**Xenopus laevis mtdh.L (Protein LYRIC isoform X2)**

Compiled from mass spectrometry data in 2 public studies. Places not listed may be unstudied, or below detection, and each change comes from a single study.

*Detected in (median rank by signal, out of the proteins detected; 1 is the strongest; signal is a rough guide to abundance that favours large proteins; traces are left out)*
* oocytes; no. 2900 of 5100 (1 study)

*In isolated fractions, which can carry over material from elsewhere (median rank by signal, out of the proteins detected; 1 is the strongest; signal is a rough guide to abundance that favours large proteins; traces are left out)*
* egg extract, sucrose gradient fraction; no. 560 of 2000 (1 study)

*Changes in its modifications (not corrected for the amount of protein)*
* S412 phosphorylation (A0A8J0VPF3): Gwl depletion vs control antibody, at germinal vesicle breakdown — progesterone-matured Xenopus laevis oocytes injected with HA-TRIM21 mRNA — 3.4x higher (n=5)
* S442 phosphorylation (A0A8J0VPF3): Gwl depletion vs control antibody, at germinal vesicle breakdown — progesterone-matured Xenopus laevis oocytes injected with HA-TRIM21 mRNA — 5.5x higher (n=5)